Protein arginine N-methyltransferase HSL7 (HSL7) in Saccharomyces cerevisiae

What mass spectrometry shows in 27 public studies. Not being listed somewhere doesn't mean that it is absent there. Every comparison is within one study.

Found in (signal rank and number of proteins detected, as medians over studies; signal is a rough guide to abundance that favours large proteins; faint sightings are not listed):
cultured cells: #2100 of 3800 (21 studies, middle half 1500 to 2500)

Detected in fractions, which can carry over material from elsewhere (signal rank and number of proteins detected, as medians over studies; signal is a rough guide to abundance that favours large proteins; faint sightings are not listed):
cultured cells, chromatin: #1100 of 4300 (2 studies)
cultured cells, nucleus: #1000 of 3400 (1 study)

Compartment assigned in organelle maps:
cytosol (UniProt gives bud neck): yeast cells

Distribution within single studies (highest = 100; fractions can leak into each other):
fractions of cultured cells: 78,000 g pellet 100, 6,000 g pellet 98, 24,000 g pellet 85, 12,000 g pellet 72, down to cytosol 27

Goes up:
2 h glycerol at 37°C vs glucose, wild type, in Saccharomyces cerevisiae BY4741 cells: 1.7× (n=4)

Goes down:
PAN3 deletion vs wild type, in Saccharomyces cerevisiae cells: 1.8× (n=4)

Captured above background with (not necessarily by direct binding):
UV-crosslinked photoreactive cholesterol pull-down vs non-crosslinked control, in cytosol fraction of Saccharomyces cerevisiae enriched for sterol-binding proteins, captured with photoreactive clickable cholesterol: 2.2× (n=4)

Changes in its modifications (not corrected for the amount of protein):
S718 phosphorylation (P38274): nitrogen starvation vs exponential growth, wild type, in Saccharomyces cerevisiae wild-type cells grown in synthetic dextrose complete medium: 1.5× lower (n=6)
T720 phosphorylation (P38274): nitrogen starvation vs exponential growth, wild type, in Saccharomyces cerevisiae wild-type cells grown in synthetic dextrose complete medium: 1.7× lower (n=6)